Mus musculus BC034090, cDNA sequence BC034090

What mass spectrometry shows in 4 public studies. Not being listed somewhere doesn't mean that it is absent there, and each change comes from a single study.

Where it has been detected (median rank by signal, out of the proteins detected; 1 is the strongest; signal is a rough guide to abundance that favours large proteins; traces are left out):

* large intestine [no. 1300 of 7300 (1 study)]
* bone marrow [no. 1400 of 6200 (1 study)]
* subcutaneous white adipose tissue [no. 1500 of 6100 (1 study)]
* gonadal adipose tissue [no. 1600 of 6400 (1 study)]
* stomach [no. 1900 of 7700 (2 studies, 1400 to 2400)]
* podocytes [no. 2800 of 7400 (1 study)]
* heart [no. 2600 of 5900 (2 studies, 2400 to 2800)]

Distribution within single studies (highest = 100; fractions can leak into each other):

* kidney 100, lung 90, brain 59, large intestine 58, down to heart 26

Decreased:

* brain of C57BL/6J mice; 4 weeks vs 1 week of age: 1.7x (n=9)

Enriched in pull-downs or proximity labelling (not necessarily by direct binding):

* anti-KLF5 and control IgG immunoprecipitations from mouse trophoblast stem cells; KLF5 antibody pull-down vs IgG control: quantified only in TSC KLF5 (n=3)